# Candida albicans Cytokinin riboside 5'-monophosphate phosphoribohydrolase (orf19.9291) [Q5AJ69]

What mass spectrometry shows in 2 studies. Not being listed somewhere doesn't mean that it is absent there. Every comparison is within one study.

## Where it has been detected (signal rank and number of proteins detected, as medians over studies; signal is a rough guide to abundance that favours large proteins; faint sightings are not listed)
cultured cells  #2300 of 3300 (1 study)
bone marrow-derived macrophages (Mus musculus with Candida albicans)  #5300 of 9300 (1 study)

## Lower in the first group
Spider medium vs YNB minimal medium, in Candida albicans SC5314 cells: 4.2× (n=4)